# CCT8 (Chaperonin containing TCP1 subunit 8), Chlorocebus sabaeus

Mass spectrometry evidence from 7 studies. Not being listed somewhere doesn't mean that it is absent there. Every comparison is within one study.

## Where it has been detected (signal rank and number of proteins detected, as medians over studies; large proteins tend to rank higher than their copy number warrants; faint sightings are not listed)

  Vero E6 cells — no. 70 of 5100 (2 studies, 26 to 120)
  Vero E6 cells (Chlorocebus sabaeus with Severe acute respiratory syndrome coronavirus 2) — no. 62 of 2900 (6 studies, 24 to 160)
  COS-7 cells — no. 100 of 7900 (1 study)